NCU06279, Eukaryotic translation initiation factor 3 subunit L in Neurospora crassa

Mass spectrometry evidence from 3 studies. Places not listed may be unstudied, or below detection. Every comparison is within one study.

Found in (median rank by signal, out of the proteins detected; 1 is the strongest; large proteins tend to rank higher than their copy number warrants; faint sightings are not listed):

- mycelium  #330 of 3600 (1 study)
- cultured cells  #400 of 3200 (2 studies, 270 to 520)
- conidia  #480 of 3600 (1 study)